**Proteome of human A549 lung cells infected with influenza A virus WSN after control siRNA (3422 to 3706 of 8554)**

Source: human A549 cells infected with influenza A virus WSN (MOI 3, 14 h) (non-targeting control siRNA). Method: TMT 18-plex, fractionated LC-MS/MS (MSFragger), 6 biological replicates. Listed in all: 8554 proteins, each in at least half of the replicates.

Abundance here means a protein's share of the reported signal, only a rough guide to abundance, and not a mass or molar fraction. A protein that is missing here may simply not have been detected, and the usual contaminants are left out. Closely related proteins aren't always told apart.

| rank | symbol | protein id | protein | share (ppm) | detected in |
| --- | --- | --- | --- | --- | --- |
| 3422 | SEC24A | O95486 | Protein transport protein Sec24A | 32 | 6/6 |
| 3423 | AMFR | Q9UKV5 | E3 ubiquitin-protein ligase AMFR | 32 | 6/6 |
| 3424 | VPS36 | Q86VN1 | Vacuolar protein-sorting-associated protein 36 | 32 | 6/6 |
| 3425 | RB1CC1 | Q8TDY2 | RB1-inducible coiled-coil protein 1 | 32 | 6/6 |
| 3426 | RHOG | P84095 | Rho-related GTP-binding protein RhoG | 32 | 6/6 |
| 3427 | ZNF687 | Q8N1G0 | Zinc finger protein 687 | 32 | 6/6 |
| 3428 | SNAP29 | O95721 | Synaptosomal-associated protein 29 | 32 | 6/6 |
| 3429 | PPP2R5D | Q14738 | Serine/threonine-protein phosphatase 2A 56 kDa regulatory subunit delta isoform | 32 | 6/6 |
| 3430 | TRIM33 | Q9UPN9 | E3 ubiquitin-protein ligase TRIM33 | 32 | 6/6 |
| 3431 | CDYL | Q9Y232 | Chromodomain Y-like protein | 32 | 6/6 |
| 3432 | FGD6 | Q6ZV73 | FYVE, RhoGEF and PH domain-containing protein 6 | 32 | 6/6 |
| 3433 | MACROD1 | Q9BQ69 | ADP-ribose glycohydrolase MACROD1 | 32 | 6/6 |
| 3434 | SDE2 | Q6IQ49 | Splicing regulator SDE2 | 32 | 6/6 |
| 3435 | ADPRS | Q9NX46 | ADP-ribosylhydrolase ARH3 | 32 | 6/6 |
| 3436 | NDUFB8 | O95169 | NADH dehydrogenase [ubiquinone] 1 beta subcomplex subunit 8, mitochondrial | 32 | 5/6 |
| 3437 | NAA50 | Q9GZZ1 | N-alpha-acetyltransferase 50 | 32 | 6/6 |
| 3438 | ADGRE5 | P48960 | Adhesion G protein-coupled receptor E5 | 32 | 6/6 |
| 3439 | PPP6R3 | Q5H9R7 | Serine/threonine-protein phosphatase 6 regulatory subunit 3 | 32 | 6/6 |
| 3440 | CAPG | P40121 | Macrophage-capping protein | 32 | 6/6 |
| 3441 | MAPRE2 | Q15555 | Microtubule-associated protein RP/EB family member 2 | 32 | 6/6 |
| 3442 | GEMIN6 | Q8WXD5 | Gem-associated protein 6 | 32 | 6/6 |
| 3443 | TIMM17B | O60830 | Mitochondrial import inner membrane translocase subunit Tim17-B | 32 | 6/6 |
| 3444 | PSMD9 | O00233 | 26S proteasome non-ATPase regulatory subunit 9 | 32 | 6/6 |
| 3445 | CCNH | P51946 | Cyclin-H | 32 | 5/6 |
| 3446 | MARCKSL1 | P49006 | MARCKS-related protein | 32 | 6/6 |
| 3447 | CPSF4 | O95639 | Cleavage and polyadenylation specificity factor subunit 4 | 32 | 6/6 |
| 3448 | BCL2L1 | Q07817 | Bcl-2-like protein 1 | 32 | 6/6 |
| 3449 | PNKP | Q96T60 | Bifunctional polynucleotide phosphatase/kinase | 32 | 6/6 |
| 3450 | RAP1GDS1 | P52306 | Rap1 GTPase-GDP dissociation stimulator 1 | 32 | 6/6 |
| 3451 | COG8 | Q96MW5 | Conserved oligomeric Golgi complex subunit 8 | 32 | 6/6 |
| 3452 | AARSD1 | Q9BTE6 | Alanyl-tRNA editing protein Aarsd1 | 32 | 6/6 |
| 3453 | OSBPL9 | Q96SU4 | Oxysterol-binding protein-related protein 9 | 32 | 6/6 |
| 3454 | ARHGEF7 | Q14155 | Rho guanine nucleotide exchange factor 7 | 32 | 6/6 |
| 3455 | PEX14 | O75381 | Peroxisomal membrane protein PEX14 | 32 | 6/6 |
| 3456 | FKBP7 | Q9Y680 | Peptidyl-prolyl cis-trans isomerase FKBP7 | 32 | 6/6 |
| 3457 | TMEM201 | Q5SNT2 | Transmembrane protein 201 | 32 | 6/6 |
| 3458 | PCBD1 | P61457 | Pterin-4-alpha-carbinolamine dehydratase | 32 | 6/6 |
| 3459 | RANBP6 | O60518 | Ran-binding protein 6 | 32 | 6/6 |
| 3460 | CCDC134 | Q9H6E4 | Coiled-coil domain-containing protein 134 | 32 | 6/6 |
| 3461 | RASA1 | P20936 | Ras GTPase-activating protein 1 | 32 | 6/6 |
| 3462 | VPS8 | Q8N3P4 | Vacuolar protein sorting-associated protein 8 homolog | 32 | 6/6 |
| 3463 | PIBF1 | Q8WXW3 | Progesterone-induced-blocking factor 1 | 32 | 6/6 |
| 3464 | ESD | P10768 | S-formylglutathione hydrolase | 32 | 6/6 |
| 3465 | COPE | O14579 | Coatomer subunit epsilon | 32 | 6/6 |
| 3466 | CUTC | Q9NTM9 | Copper homeostasis protein cutC homolog | 32 | 5/6 |
| 3467 | UQCC2 | Q9BRT2 | Ubiquinol-cytochrome c reductase complex assembly factor 2 | 32 | 6/6 |
| 3468 | PTPN9 | P43378 | Tyrosine-protein phosphatase non-receptor type 9 | 32 | 6/6 |
| 3469 | AAK1 | Q2M2I8 | AP2-associated protein kinase 1 | 32 | 6/6 |
| 3470 | CASKIN2 | Q8WXE0 | Caskin-2 | 32 | 6/6 |
| 3471 | S100P | P25815 | Protein S100-P | 31 | 6/6 |
| 3472 | GSK3A | P49840 | Glycogen synthase kinase-3 alpha | 31 | 6/6 |
| 3473 | L1RE1 | Q9UN81 | LINE-1 retrotransposable element ORF1 protein | 31 | 6/6 |
| 3474 | FARS2 | O95363 | Phenylalanine--tRNA ligase, mitochondrial | 31 | 6/6 |
| 3475 | TOX4 | O94842 | TOX high mobility group box family member 4 | 31 | 6/6 |
| 3476 | EED | O75530 | Polycomb protein EED | 31 | 6/6 |
| 3477 | TANC1 | Q9C0D5 | Protein TANC1 | 31 | 6/6 |
| 3478 | OCRL | Q01968 | Inositol polyphosphate 5-phosphatase OCRL | 31 | 6/6 |
| 3479 | OPLAH | O14841 | 5-oxoprolinase | 31 | 6/6 |
| 3480 | SYNGR2 | O43760 | Synaptogyrin-2 | 31 | 6/6 |
| 3481 | TUBGCP3 | Q96CW5 | Gamma-tubulin complex component 3 | 31 | 6/6 |
| 3482 | TMEM63B | Q5T3F8 | Mechanosensitive cation channel TMEM63B | 31 | 6/6 |
| 3483 | PSMG1 | O95456 | Proteasome assembly chaperone 1 | 31 | 6/6 |
| 3484 | MAP3K20 | Q9NYL2 | Mitogen-activated protein kinase kinase kinase 20 | 31 | 6/6 |
| 3485 | RHPN2 | Q8IUC4 | Rhophilin-2 | 31 | 6/6 |
| 3486 | CNOT4 | O95628 | CCR4-NOT transcription complex subunit 4 | 31 | 6/6 |
| 3487 | CHUK | O15111 | Inhibitor of nuclear factor kappa-B kinase subunit alpha | 31 | 6/6 |
| 3488 | DDRGK1 | Q96HY6 | DDRGK domain-containing protein 1 | 31 | 6/6 |
| 3489 | DMXL1 | Q9Y485 | DmX-like protein 1 | 31 | 6/6 |
| 3490 | MRI1 | Q9BV20 | Methylthioribose-1-phosphate isomerase | 31 | 6/6 |
| 3491 | STK39 | Q9UEW8 | STE20/SPS1-related proline-alanine-rich protein kinase | 31 | 6/6 |
| 3492 | ZBTB11 | O95625 | Zinc finger and BTB domain-containing protein 11 | 31 | 6/6 |
| 3493 | MTO1 | Q9Y2Z2 | 5-taurinomethyluridine-[tRNA] synthase subunit MTO1, mitochondrial | 31 | 6/6 |
| 3494 | SP100 | P23497 | Nuclear autoantigen Sp-100 | 31 | 6/6 |
| 3495 | ATAD2B | Q9ULI0 | ATPase family AAA domain-containing protein 2B | 31 | 6/6 |
| 3496 | TEX2 | Q8IWB9 | Testis-expressed protein 2 | 31 | 6/6 |
| 3497 | CHMP5 | Q9NZZ3 | Charged multivesicular body protein 5 | 31 | 6/6 |
| 3498 | HABP4 | Q5JVS0 | Intracellular hyaluronan-binding protein 4 | 31 | 6/6 |
| 3499 | ITCH | Q96J02 | E3 ubiquitin-protein ligase Itchy homolog | 31 | 6/6 |
| 3500 | MLYCD | O95822 | Malonyl-CoA decarboxylase, mitochondrial | 31 | 6/6 |
| 3501 | PMS2 | P54278 | Mismatch repair endonuclease PMS2 | 31 | 6/6 |
| 3502 | ADD3 | Q9UEY8 | Gamma-adducin | 31 | 6/6 |
| 3503 | CMSS1 | Q9BQ75 | Protein CMSS1 | 31 | 6/6 |
| 3504 | INCENP | Q9NQS7 | Inner centromere protein | 31 | 6/6 |
| 3505 | SH3GLB1 | Q9Y371 | Endophilin-B1 | 31 | 6/6 |
| 3506 | ALDH1A3 | P47895 | Retinaldehyde dehydrogenase 3 | 31 | 6/6 |
| 3507 | CSRP2 | Q16527 | Cysteine and glycine-rich protein 2 | 31 | 6/6 |
| 3508 | PIP4K2B | P78356 | Phosphatidylinositol 5-phosphate 4-kinase type-2 beta | 31 | 6/6 |
| 3509 | RAD23A | P54725 | UV excision repair protein RAD23 homolog A | 31 | 6/6 |
| 3510 | KHK | P50053 | Ketohexokinase | 31 | 6/6 |
| 3511 | NSMCE2 | Q96MF7 | E3 SUMO-protein ligase NSE2 | 31 | 6/6 |
| 3512 | SNX27 | Q96L92 | Sorting nexin-27 | 31 | 6/6 |
| 3513 | GCC1 | Q96CN9 | GRIP and coiled-coil domain-containing protein 1 | 31 | 6/6 |
| 3514 | FUNDC2 | Q9BWH2 | FUN14 domain-containing protein 2 | 31 | 5/6 |
| 3515 | RPL36AL | Q969Q0 | Ribosomal protein eL42-like | 31 | 6/6 |
| 3516 | TOP3B | O95985 | DNA topoisomerase 3-beta-1 | 31 | 6/6 |
| 3517 | SEPTIN8 | Q92599 | Septin-8 | 31 | 6/6 |
| 3518 | DENND5B | Q6ZUT9 | DENN domain-containing protein 5B | 31 | 6/6 |
| 3519 | GTF2H1 | P32780 | General transcription factor IIH subunit 1 | 31 | 6/6 |
| 3520 | SETD1A | O15047 | Histone-lysine N-methyltransferase SETD1A | 31 | 6/6 |
| 3521 | LRSAM1 | Q6UWE0 | E3 ubiquitin-protein ligase LRSAM1 | 31 | 6/6 |
| 3522 | EOGT | Q5NDL2 | EGF domain-specific O-linked N-acetylglucosamine transferase | 31 | 6/6 |
| 3523 | CYP51A1 | Q16850 | Lanosterol 14-alpha demethylase | 31 | 6/6 |
| 3524 | CPM | P14384 | Carboxypeptidase M | 31 | 6/6 |
| 3525 | CDIPT | O14735 | CDP-diacylglycerol--inositol 3-phosphatidyltransferase | 31 | 6/6 |
| 3526 | ECD | O95905 | Protein ecdysoneless homolog | 31 | 6/6 |
| 3527 | CCNK | O75909 | Cyclin-K | 31 | 6/6 |
| 3528 | CGGBP1 | Q9UFW8 | CGG triplet repeat-binding protein 1 | 31 | 6/6 |
| 3529 | KDELR1 | P24390 | ER lumen protein-retaining receptor 1 | 31 | 6/6 |
| 3530 | PPM1A | P35813 | Protein phosphatase 1A | 31 | 6/6 |
| 3531 | TEAD1 | P28347 | Transcriptional enhancer factor TEF-1 | 31 | 6/6 |
| 3532 | STXBP4 | Q6ZWJ1 | Syntaxin-binding protein 4 | 31 | 6/6 |
| 3533 | THBS1 | P07996 | Thrombospondin-1 | 31 | 6/6 |
| 3534 | NSMCE4A | Q9NXX6 | Non-structural maintenance of chromosomes element 4 homolog A | 31 | 6/6 |
| 3535 | JPT1 | Q9UK76 | Jupiter microtubule associated homolog 1 | 31 | 6/6 |
| 3536 | SDF2L1 | Q9HCN8 | Stromal cell-derived factor 2-like protein 1 | 30 | 6/6 |
| 3537 | MOB1B | Q7L9L4 | MOB kinase activator 1B | 30 | 6/6 |
| 3538 | ELMO2 | Q96JJ3 | Engulfment and cell motility protein 2 | 30 | 6/6 |
| 3539 | SGTA | O43765 | Small glutamine-rich tetratricopeptide repeat-containing protein alpha | 30 | 6/6 |
| 3540 | SLC25A15 | Q9Y619 | Mitochondrial ornithine transporter 1 | 30 | 6/6 |
| 3541 | FUT8 | Q9BYC5 | Alpha-(1,6)-fucosyltransferase | 30 | 6/6 |
| 3542 | VAMP8 | Q9BV40 | Vesicle-associated membrane protein 8 | 30 | 6/6 |
| 3543 | FAM114A1 | Q8IWE2 | Protein NOXP20 | 30 | 6/6 |
| 3544 | SH3BGRL | O75368 | Adapter SH3BGRL | 30 | 6/6 |
| 3545 | HECTD4 | Q9Y4D8 | Probable E3 ubiquitin-protein ligase HECTD4 | 30 | 6/6 |
| 3546 | ALDH16A1 | Q8IZ83 | Aldehyde dehydrogenase family 16 member A1 | 30 | 6/6 |
| 3547 | HGH1 | Q9BTY7 | Protein HGH1 homolog | 30 | 6/6 |
| 3548 | SNAP25 | P60880 | Synaptosomal-associated protein 25 | 30 | 6/6 |
| 3549 | RAP2B | P61225 | Ras-related protein Rap-2b | 30 | 6/6 |
| 3550 | VPS50 | Q96JG6 | Syndetin | 30 | 6/6 |
| 3551 | PHLDB1 | Q86UU1 | Pleckstrin homology-like domain family B member 1 | 30 | 6/6 |
| 3552 | CHCHD4 | Q8N4Q1 | Mitochondrial intermembrane space import and assembly protein 40 | 30 | 6/6 |
| 3553 | LZIC | Q8WZA0 | Protein LZIC | 30 | 6/6 |
| 3554 | TTF1 | Q15361 | Transcription termination factor 1 | 30 | 6/6 |
| 3555 | ZMAT2 | Q96NC0 | Zinc finger matrin-type protein 2 | 30 | 6/6 |
| 3556 | OGFR | Q9NZT2 | Opioid growth factor receptor | 30 | 6/6 |
| 3557 | ATP1B3 | P54709 | Sodium/potassium-transporting ATPase subunit beta-3 | 30 | 6/6 |
| 3558 | OCLN | Q16625 | Occludin | 30 | 6/6 |
| 3559 | TBC1D23 | Q9NUY8 | TBC1 domain family member 23 | 30 | 6/6 |
| 3560 | TAPBP | O15533 | Tapasin | 30 | 6/6 |
| 3561 | B3GAT3 | O94766 | Galactosylgalactosylxylosylprotein 3-beta-glucuronosyltransferase 3 | 30 | 6/6 |
| 3562 | MAD2L1 | Q13257 | Mitotic spindle assembly checkpoint protein MAD2A | 30 | 6/6 |
| 3563 | VPS33B | Q9H267 | Vacuolar protein sorting-associated protein 33B | 30 | 6/6 |
| 3564 | ANPEP | P15144 | Aminopeptidase N | 30 | 6/6 |
| 3565 | ABCF3 | Q9NUQ8 | ATP-binding cassette sub-family F member 3 | 30 | 6/6 |
| 3566 | SOWAHC | Q53LP3 | Ankyrin repeat domain-containing protein SOWAHC | 30 | 6/6 |
| 3567 | NHS | Q6T4R5 | Actin remodeling regulator NHS | 30 | 6/6 |
| 3568 | TRA2A | Q13595 | Transformer-2 protein homolog alpha | 30 | 6/6 |
| 3569 | ATP11C | Q8NB49 | Phospholipid-transporting ATPase IG | 30 | 6/6 |
| 3570 | TKFC | Q3LXA3 | Triokinase/FMN cyclase | 30 | 6/6 |
| 3571 | NLE1 | Q9NVX2 | Notchless protein homolog 1 | 30 | 6/6 |
| 3572 | MICA | Q29983 | MHC class I polypeptide-related sequence A | 30 | 6/6 |
| 3573 | MACO1 | Q8N5G2 | Macoilin | 30 | 6/6 |
| 3574 | SMG6 | Q86US8 | Telomerase-binding protein EST1A | 30 | 6/6 |
| 3575 | PACS1 | Q6VY07 | Phosphofurin acidic cluster sorting protein 1 | 30 | 6/6 |
| 3576 | REPIN1 | Q9BWE0 | DNA-binding protein REPIN1 | 30 | 6/6 |
| 3577 | CRK | P46108 | Adapter molecule crk | 30 | 6/6 |
| 3578 | SLC39A6 | Q13433 | Zinc transporter ZIP6 | 30 | 6/6 |
| 3579 | PHKA1 | P46020 | Phosphorylase b kinase regulatory subunit alpha, skeletal muscle isoform | 30 | 6/6 |
| 3580 | THADA | Q6YHU6 | tRNA (32-2'-O)-methyltransferase regulator THADA | 30 | 6/6 |
| 3581 | POLG | P54098 | DNA polymerase subunit gamma-1 | 30 | 6/6 |
| 3582 | ELL | P55199 | RNA polymerase II elongation factor ELL | 30 | 6/6 |
| 3583 | PPP1R18 | Q6NYC8 | Phostensin | 30 | 6/6 |
| 3584 | RAB5IF | Q9BUV8 | GEL complex subunit OPTI | 30 | 6/6 |
| 3585 | CTSS | P25774 | Cathepsin S | 30 | 6/6 |
| 3586 | SPAG1 | Q07617 | Sperm-associated antigen 1 | 30 | 6/6 |
| 3587 | ATXN10 | Q9UBB4 | Ataxin-10 | 30 | 6/6 |
| 3588 | USE1 | Q9NZ43 | Vesicle transport protein USE1 | 30 | 6/6 |
| 3589 | SLC44A1 | Q8WWI5 | Choline transporter-like protein 1 | 30 | 6/6 |
| 3590 | STEAP3 | Q658P3 | Metalloreductase STEAP3 | 30 | 6/6 |
| 3591 | POFUT1 | Q9H488 | GDP-fucose protein O-fucosyltransferase 1 | 30 | 6/6 |
| 3592 | TXNL4A | P83876 | Thioredoxin-like protein 4A | 30 | 6/6 |
| 3593 | ELP3 | Q9H9T3 | Elongator complex protein 3 | 30 | 6/6 |
| 3594 | TRIM3 | O75382 | Tripartite motif-containing protein 3 | 30 | 6/6 |
| 3595 | POP7 | O75817 | Ribonuclease P protein subunit p20 | 30 | 6/6 |
| 3596 | TMEM168 | Q9H0V1 | Transmembrane protein 168 | 30 | 6/6 |
| 3597 | GUSB | P08236 | Beta-glucuronidase | 30 | 6/6 |
| 3598 | EEF1E1 | O43324 | Eukaryotic translation elongation factor 1 epsilon-1 | 30 | 6/6 |
| 3599 | RGPD5 | Q99666 | RANBP2-like and GRIP domain-containing protein 5/6 | 30 | 6/6 |
| 3600 | KIF3B | O15066 | Kinesin-like protein KIF3B | 30 | 6/6 |
| 3601 | VPS29 | Q9UBQ0 | Vacuolar protein sorting-associated protein 29 | 29 | 6/6 |
| 3602 | NECTIN2 | Q92692 | Nectin-2 | 29 | 6/6 |
| 3603 | ELP2 | Q6IA86 | Elongator complex protein 2 | 29 | 6/6 |
| 3604 | EMC10 | Q5UCC4 | ER membrane protein complex subunit 10 | 29 | 6/6 |
| 3605 | MAP7D2 | Q96T17 | MAP7 domain-containing protein 2 | 29 | 6/6 |
| 3606 | CROT | Q9UKG9 | Peroxisomal carnitine O-octanoyltransferase | 29 | 6/6 |
| 3607 | PDP1 | Q9P0J1 | [Pyruvate dehydrogenase [acetyl-transferring]]-phosphatase 1, mitochondrial | 29 | 6/6 |
| 3608 | CDH17 | Q12864 | Cadherin-17 | 29 | 6/6 |
| 3609 | STIM2 | Q9P246 | Stromal interaction molecule 2 | 29 | 6/6 |
| 3610 | DNAJB4 | Q9UDY4 | DnaJ homolog subfamily B member 4 | 29 | 6/6 |
| 3611 | UQCRFS1P1 | P0C7P4 | Putative cytochrome b-c1 complex subunit Rieske-like protein 1 | 29 | 6/6 |
| 3612 | CHAF1A | Q13111 | Chromatin assembly factor 1 subunit A | 29 | 6/6 |
| 3613 | TOR1A | O14656 | Torsin-1A | 29 | 6/6 |
| 3614 | CCDC90B | Q9GZT6 | Coiled-coil domain-containing protein 90B, mitochondrial | 29 | 6/6 |
| 3615 | DVL2 | O14641 | Segment polarity protein dishevelled homolog DVL-2 | 29 | 6/6 |
| 3616 | CHID1 | Q9BWS9 | Chitinase domain-containing protein 1 | 29 | 6/6 |
| 3617 | VEZF1 | Q14119 | Vascular endothelial zinc finger 1 | 29 | 6/6 |
| 3618 | RDH13 | Q8NBN7 | Retinol dehydrogenase 13 | 29 | 6/6 |
| 3619 | TOR3A | Q9H497 | Torsin-3A | 29 | 6/6 |
| 3620 | GALM | Q96C23 | Galactose mutarotase | 29 | 6/6 |
| 3621 | PPP4R1 | Q8TF05 | Serine/threonine-protein phosphatase 4 regulatory subunit 1 | 29 | 6/6 |
| 3622 | POGLUT2 | Q6UW63 | Protein O-glucosyltransferase 2 | 29 | 6/6 |
| 3623 | DBI | P07108 | Acyl-CoA-binding protein | 29 | 6/6 |
| 3624 | DAG1 | Q14118 | Dystroglycan 1 | 29 | 6/6 |
| 3625 | RIOK3 | O14730 | Serine/threonine-protein kinase RIO3 | 29 | 6/6 |
| 3626 | ABT1 | Q9ULW3 | Activator of basal transcription 1 | 29 | 6/6 |
| 3627 | TPCN1 | Q9ULQ1 | Two pore channel protein 1 | 29 | 6/6 |
| 3628 | KIF13A | Q9H1H9 | Kinesin-like protein KIF13A | 29 | 6/6 |
| 3629 | D2HGDH | Q8N465 | D-2-hydroxyglutarate dehydrogenase, mitochondrial | 29 | 6/6 |
| 3630 | NOSTRIN | Q8IVI9 | Nostrin | 29 | 6/6 |
| 3631 | ACP2 | P11117 | Lysosomal acid phosphatase | 29 | 6/6 |
| 3632 | GMPR2 | Q9P2T1 | GMP reductase 2 | 29 | 6/6 |
| 3633 | LYRM4 | Q9HD34 | LYR motif-containing protein 4 | 29 | 4/6 |
| 3634 | AFF4 | Q9UHB7 | AF4/FMR2 family member 4 | 29 | 6/6 |
| 3635 | RBM15B | Q8NDT2 | Putative RNA-binding protein 15B | 29 | 6/6 |
| 3636 | SLC1A4 | P43007 | Neutral amino acid transporter A | 29 | 4/6 |
| 3637 | FRG1 | Q14331 | Protein FRG1 | 29 | 6/6 |
| 3638 | IL18 | Q14116 | Interleukin-18 | 29 | 6/6 |
| 3639 | NRP1 | O14786 | Neuropilin-1 | 29 | 6/6 |
| 3640 | PRKRA | O75569 | Interferon-inducible double-stranded RNA-dependent protein kinase activator A | 29 | 6/6 |
| 3641 | HLA-A | P04439 | HLA class I histocompatibility antigen, A alpha chain | 29 | 6/6 |
| 3642 | MCUB | Q9NWR8 | Calcium uniporter regulatory subunit MCUb, mitochondrial | 29 | 6/6 |
| 3643 | NEXN | Q0ZGT2 | Nexilin | 29 | 6/6 |
| 3644 | VPS18 | Q9P253 | Vacuolar protein sorting-associated protein 18 homolog | 29 | 6/6 |
| 3645 | SNRPC | P09234 | U1 small nuclear ribonucleoprotein C | 29 | 5/6 |
| 3646 | NUDCD3 | Q8IVD9 | NudC domain-containing protein 3 | 29 | 6/6 |
| 3647 | STX2 | P32856 | Syntaxin-2 | 29 | 6/6 |
| 3648 | PLEKHA5 | Q9HAU0 | Pleckstrin homology domain-containing family A member 5 | 29 | 6/6 |
| 3649 | POGLUT1 | Q8NBL1 | Protein O-glucosyltransferase 1 | 29 | 6/6 |
| 3650 | GTF2H4 | Q92759 | General transcription factor IIH subunit 4 | 29 | 6/6 |
| 3651 | FHIP2A | Q5W0V3 | FHF complex subunit HOOK interacting protein 2A | 29 | 6/6 |
| 3652 | MYO9A | B2RTY4 | Unconventional myosin-IXa | 29 | 6/6 |
| 3653 | ATL1 | Q8WXF7 | Atlastin-1 | 29 | 6/6 |
| 3654 | LSM12 | Q3MHD2 | Protein LSM12 | 29 | 6/6 |
| 3655 | MTPN | P58546 | Myotrophin | 29 | 6/6 |
| 3656 | ZNF830 | Q96NB3 | Zinc finger protein 830 | 29 | 6/6 |
| 3657 | SPAG7 | O75391 | Sperm-associated antigen 7 | 29 | 6/6 |
| 3658 | TBC1D15 | Q8TC07 | TBC1 domain family member 15 | 29 | 6/6 |
| 3659 | PROCR | Q9UNN8 | Endothelial protein C receptor | 29 | 6/6 |
| 3660 | SGK2 | Q9HBY8 | Serine/threonine-protein kinase Sgk2 | 29 | 6/6 |
| 3661 | HMMR | O75330 | Hyaluronan mediated motility receptor | 29 | 6/6 |
| 3662 | RPTOR | Q8N122 | Regulatory-associated protein of mTOR | 29 | 6/6 |
| 3663 | SCD | O00767 | Stearoyl-CoA desaturase | 29 | 6/6 |
| 3664 | VPS45 | Q9NRW7 | Vacuolar protein sorting-associated protein 45 | 29 | 6/6 |
| 3665 | WASHC4 | Q2M389 | WASH complex subunit 4 | 29 | 6/6 |
| 3666 | WBP4 | O75554 | WW domain-binding protein 4 | 28 | 6/6 |
| 3667 | ZNF787 | Q6DD87 | Zinc finger protein 787 | 28 | 6/6 |
| 3668 | TOR4A | Q9NXH8 | Torsin-4A | 28 | 6/6 |
| 3669 | JMJD6 | Q6NYC1 | Bifunctional arginine demethylase and lysyl-hydroxylase JMJD6 | 28 | 6/6 |
| 3670 | MICALL2 | Q8IY33 | MICAL-like protein 2 | 28 | 6/6 |
| 3671 | RHEB | Q15382 | GTP-binding protein Rheb | 28 | 5/6 |
| 3672 | GNAI3 | P08754 | Guanine nucleotide-binding protein G(i) subunit alpha-3 | 28 | 6/6 |
| 3673 | SLAIN2 | Q9P270 | SLAIN motif-containing protein 2 | 28 | 6/6 |
| 3674 | ENO2 | P09104 | Gamma-enolase | 28 | 6/6 |
| 3675 | SLC39A11 | Q8N1S5 | Zinc transporter ZIP11 | 28 | 6/6 |
| 3676 | GNB4 | Q9HAV0 | Guanine nucleotide-binding protein subunit beta-4 | 28 | 6/6 |
| 3677 | MTG1 | Q9BT17 | Mitochondrial ribosome-associated GTPase 1 | 28 | 6/6 |
| 3678 | KAT7 | O95251 | Histone acetyltransferase KAT7 | 28 | 6/6 |
| 3679 | POT1 | Q9NUX5 | Protection of telomeres protein 1 | 28 | 6/6 |
| 3680 | HMGA2 | P52926 | High mobility group protein HMGI-C | 28 | 5/6 |
| 3681 | BUD13 | Q9BRD0 | BUD13 homolog | 28 | 6/6 |
| 3682 | TADA3 | O75528 | Transcriptional adapter 3 | 28 | 6/6 |
| 3683 | TK1 | P04183 | Thymidine kinase, cytosolic | 28 | 6/6 |
| 3684 | CBX4 | O00257 | E3 SUMO-protein ligase CBX4 | 28 | 6/6 |
| 3685 | HSPA12A | O43301 | Heat shock 70 kDa protein 12A | 28 | 6/6 |
| 3686 | ATXN3 | P54252 | Ataxin-3 | 28 | 6/6 |
| 3687 | PANK4 | Q9NVE7 | 4'-phosphopantetheine phosphatase | 28 | 6/6 |
| 3688 | ACTR8 | Q9H981 | Actin-related protein 8 | 28 | 6/6 |
| 3689 | XPNPEP3 | Q9NQH7 | Xaa-Pro aminopeptidase 3 | 28 | 6/6 |
| 3690 | ZNF574 | Q6ZN55 | Zinc finger protein 574 | 28 | 6/6 |
| 3691 | VPS39 | Q96JC1 | Vam6/Vps39-like protein | 28 | 6/6 |
| 3692 | NACC1 | Q96RE7 | Nucleus accumbens-associated protein 1 | 28 | 6/6 |
| 3693 | ANKRD17 | O75179 | Ankyrin repeat domain-containing protein 17 | 28 | 6/6 |
| 3694 | ABCB6 | Q9NP58 | ATP-binding cassette sub-family B member 6 | 28 | 6/6 |
| 3695 | SMYD5 | Q6GMV2 | Protein-lysine N-trimethyltransferase SMYD5 | 28 | 6/6 |
| 3696 | METTL1 | Q9UBP6 | tRNA (guanine-N(7)-)-methyltransferase | 28 | 6/6 |
| 3697 | EPS15 | P42566 | Epidermal growth factor receptor substrate 15 | 28 | 6/6 |
| 3698 | TPBG | Q13641 | Trophoblast glycoprotein | 28 | 6/6 |
| 3699 | TWF2 | Q6IBS0 | Twinfilin-2 | 28 | 6/6 |
| 3700 | AFG2B | Q9BVQ7 | ATPase family gene 2 protein homolog B | 28 | 6/6 |
| 3701 | TXN2 | Q99757 | Thioredoxin, mitochondrial | 28 | 5/6 |
| 3702 | PLD2 | O14939 | Phospholipase D2 | 28 | 6/6 |
| 3703 | CRYBG3 | Q68DQ2 | Very large A-kinase anchor protein | 28 | 6/6 |
| 3704 | AGTRAP | Q6RW13 | Type-1 angiotensin II receptor-associated protein | 28 | 6/6 |
| 3705 | AFAP1L2 | Q8N4X5 | Actin filament-associated protein 1-like 2 | 28 | 6/6 |
| 3706 | PRCP | P42785 | Lysosomal Pro-X carboxypeptidase | 28 | 6/6 |